ZMO1959 (Apolipoprotein A1/A4/E), Zymomonas mobilis

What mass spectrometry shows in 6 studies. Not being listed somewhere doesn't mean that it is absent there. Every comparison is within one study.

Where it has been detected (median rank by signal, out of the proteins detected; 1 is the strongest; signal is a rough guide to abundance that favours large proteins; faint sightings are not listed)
- cultured cells — no. 410 of 1500 (6 studies, 370 to 480)

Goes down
- 100% hydrolysate vs minimal medium — Zymomonas mobilis ZM4 cultures grown anaerobically — 1.6-fold (n=3)
- 0.15 M isobutanol vs untreated minimal medium — Zymomonas mobilis ZM4 cultures grown anaerobically — 2.3-fold (n=4)